Prdx6 (Peroxiredoxin-6) in Rattus norvegicus

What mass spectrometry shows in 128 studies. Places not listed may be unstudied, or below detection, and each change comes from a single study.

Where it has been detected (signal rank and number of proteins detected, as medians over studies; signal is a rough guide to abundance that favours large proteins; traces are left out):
• bronchoalveolar lavage fluid [#4 of 470 (1 study)]
• lung [#17 of 5100 (3 studies, 11 to 28)]
• testis [#67 of 3000 (4 studies, 55 to 81)]
• trigeminal ganglion [#89 of 4800 (1 study)]
• cerebellar white matter [#100 of 4900 (1 study)]
• PC12 cells [#87 of 3600 (3 studies, 83 to 98)]
• left atrium [#110 of 5600 (1 study)]
• cardiac fibroblasts [#79 of 2800 (1 study)]
• right atrium [#120 of 5700 (1 study)]
• medial amygdala [#120 of 4500 (1 study)]
• liver [#100 of 3000 (14 studies, middle half 79 to 120)]
• kidney [#120 of 4000 (6 studies, 85 to 150)]
• left ventricle [#140 of 5400 (1 study)]
• Sertoli cells [#130 of 4400 (1 study)]
• prostate [#120 of 3900 (1 study)]
• cerebellum molecular layer [#140 of 5100 (1 study)]
• cardiomyocytes [#120 of 3500 (4 studies, 91 to 670)]
• primitive heart tube [#180 of 7100 (1 study)]
• ovary [#110 of 2400 (1 study)]
• spinal cord [#160 of 5500 (4 studies, 92 to 400)]
• brain [#130 of 3200 (9 studies, middle half 98 to 200)]
• right ventricle [#130 of 3200 (2 studies, 120 to 140)]
• neocortex [#130 of 3300 (1 study)]
• heart primordium [#210 of 7200 (1 study)]
• primary hepatocytes [#120 of 2200 (1 study)]
• hippocampus [#170 of 4000 (11 studies, middle half 140 to 200)]
• cochlea [#120 of 2000 (1 study)]
• visual cortex [#120 of 1900 (1 study)]
• spinal dorsal horn [#120 of 1700 (1 study)]
• kidney tubules [#230 of 5900 (1 study)]
• cerebrospinal fluid [#96 of 990 (1 study)]
• astrocytes [#150 of 2200 (2 studies, 82 to 210)]
• ependymal cells [#110 of 1100 (1 study)]
• cerebral cortex [#210 of 3900 (1 study)]
• cortical neurons [#190 of 3300 (2 studies, 120 to 260)]
• bone marrow mesenchymal stromal cells [#290 of 7300 (1 study)]
• heart [#170 of 2100 (14 studies, middle half 140 to 210)]
• glomerulus [#300 of 6200 (1 study)]
• nucleus accumbens [#290 of 5900 (2 studies, 190 to 390)]
• lateral septum [#250 of 3800 (1 study)]
• neurointermediate lobe of pituitary [#380 of 7400 (2 studies, 260 to 510)]
• oligodendrocyte precursor cells [#260 of 3400 (1 study)]
• heart ventricle [#210 of 2100 (1 study)]
• heart left ventricle [#260 of 3300 (5 studies, 100 to 350)]
• muscle [#170 of 1400 (1 study)]
• spleen [#240 of 2600 (1 study)]
• frontal cortex [#380 of 5800 (2 studies, 140 to 610)]
• RCS cells [#290 of 3400 (1 study)]
• retina [#140 of 690 (1 study)]
• colon [#230 of 1800 (1 study)]
• thymus [#350 of 3800 (1 study)]
• skeletal muscle [#310 of 2600 (2 studies, 290 to 340)]
• plantaris muscle [#210 of 1100 (1 study)]
• urine [#270 of 1900 (1 study)]
• NR8383 cells [#390 of 3700 (2 studies, 370 to 410)]
• liver microtissues [#190 of 880 (1 study)]
• spermatocytes [#440 of 4300 (1 study)]
• tibialis anterior muscle [#170 of 640 (1 study)]
• medial prefrontal cortex [#460 of 4500 (1 study)]
• submandibular gland [#570 of 4700 (1 study)]
• cardiomyocyte-neuron co-culture [#420 of 2500 (1 study)]
• NR8383 macrophages [#300 of 1300 (1 study)]
• gastrocnemius muscle [#180 of 400 (1 study)]
• cultured neuronal cells [#740 of 6300 (1 study)]
• atrial cardiomyocytes [#710 of 4400 (1 study)]
• spermatids [#770 of 4200 (1 study)]
• periodontal ligament [#320 of 600 (1 study)]
• C6 cells [#420 of 1100 (2 studies, 350 to 490)]
• INS-1 832/13 cells [#920 of 3200 (1 study)]
• blood [#850 of 1400 (1 study)]
• INS-1E cells [#2900 of 10000 (1 study)]
• INS-1 cells [#2200 of 5000 (1 study)]
• R28 cells [#2500 of 4200 (1 study)]

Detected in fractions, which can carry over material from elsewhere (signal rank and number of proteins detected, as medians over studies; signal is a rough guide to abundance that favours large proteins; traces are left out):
• juxtamedullary renal cortex, depleted of abundant proteins [#36 of 1500 (1 study)]
• outer renal cortex, depleted of abundant proteins [#52 of 1500 (1 study)]
• primary hepatocytes, culture medium [#81 of 720 (1 study)]
• prefrontal cortex, cytosol [#110 of 1200 (2 studies, 100 to 110)]
• cultured neuronal cells, culture medium [#180 of 2900 (1 study)]
• prefrontal cortex, non-synaptic mitochondria [#110 of 960 (1 study)]
• prefrontal cortex, synaptosol [#110 of 850 (1 study)]
• striatum, membranes [#210 of 2400 (1 study)]
• neonatal ventricular myocytes, culture medium [#130 of 620 (1 study)]
• PC12 cells, culture medium [#210 of 1600 (2 studies, 160 to 260)]
• hippocampus, synaptoneurosomes [#400 of 3800 (1 study)]
• NR8383 cells, culture medium [#180 of 780 (1 study)]
• NR8383 macrophages, culture medium [#150 of 540 (1 study)]
• prefrontal cortex, synaptosomes [#320 of 1800 (1 study)]
• hippocampus, synaptosomes [#400 of 2100 (1 study)]
• liver, microsomes [#710 of 5400 (1 study)]
• frontal cortex, synaptosomes [#840 of 6700 (1 study)]
• right ventricle, mitochondria [#700 of 2500 (1 study)]
• INS-1E cells, cytoplasm [#1300 of 6800 (1 study)]

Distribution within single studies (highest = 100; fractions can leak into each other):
• lung 100, liver 62, kidney 43, heart 43, down to spleen 16
• lung 100, kidney 50, testis 40, skeletal muscle 13
• lung 100, kidney 40, testis 32, skeletal muscle 12
• fractions of INS-1E cells: cytoplasm 100, whole 34, membranes 4, nucleus 2

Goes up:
• angiotumoroid (tumor cells plus microvascular fragments) vs tumor cell spheroid [angiotumoroids of primary rat breast tumor cells co-cultured with adipose-derived microvascular fragments in low-attachment culture vs spheroids of primary rat breast tumor cells grown in low-attachment culture]: 1.5× (n=4)
• supravalvar aortic stenosis vs sham control, both sedentary [left ventricle myocardium of adult Wistar rats]: 2.2× (n=10)
• 7-day myotubes vs undifferentiated myoblasts [membrane-enriched fraction of rat L6 myoblast cell line differentiated into myotubes]: 1.9× (n=3)

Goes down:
• bile acid diet (1% w/w, 10 days) vs control diet [colonic epithelial cells isolated from male Wistar Munich rats]: 1.6× (n=5)
• Tbx18 transduction vs GFP transduction [neonatal rat ventricular myocytes in culture]: 1.5× (n=5)

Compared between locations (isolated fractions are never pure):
• synaptic vesicle fraction vs synaptosome fraction [Rattus norvegicus brain]: 43× lower (n=3)
• C6 glioma cells vs astrocytes [Rattus norvegicus]: 5.4× lower (n=11)
• cytoplasm vs total lysate [Rattus norvegicus INS-1E cells]: 2.3× higher (n=3)
• membrane fraction vs total lysate [Rattus norvegicus INS-1E cells]: 10× lower (n=3)
• nucleus vs total lysate [Rattus norvegicus INS-1E cells]: 15× lower (n=3)
• kidney vs lung [Rattus norvegicus]: 2.1× lower (n=8, technical repeats)
• liver vs brain [Rattus norvegicus]: 2.1× higher (n=8, technical repeats)
• lung vs kidney [Rattus norvegicus]: 1.9× higher (n=4)
• skeletal muscle vs liver, both fresh frozen [Rattus norvegicus]: 2.1× lower (n=4)
• skeletal muscle vs heart [Rattus norvegicus]: 2.1× lower (n=8, technical repeats)
• leg muscle vs kidney [Rattus norvegicus]: 3.1× lower (n=4)